**Aedes aegypti 5565266 (RRM domain-containing protein) [Q0IFK9]**

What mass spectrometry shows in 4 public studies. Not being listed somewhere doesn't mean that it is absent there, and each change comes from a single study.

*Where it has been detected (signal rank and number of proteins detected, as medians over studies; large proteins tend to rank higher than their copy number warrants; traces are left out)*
- midgut	#9 of 2900 (1 study)
- testis (Aedes aegypti with Wolbachia pipientis)	#13 of 2400 (1 study)
- Aag-2 cells	#37 of 1400 (1 study)
- Aag-2 cells (Aedes aegypti with Chikungunya virus)	#44 of 1300 (1 study)
- larva	#61 of 860 (1 study)
- adult female	#74 of 450 (1 study)

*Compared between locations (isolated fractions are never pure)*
- early embryo vs testis [Aedes aegypti]: quantified only in testis (n=3)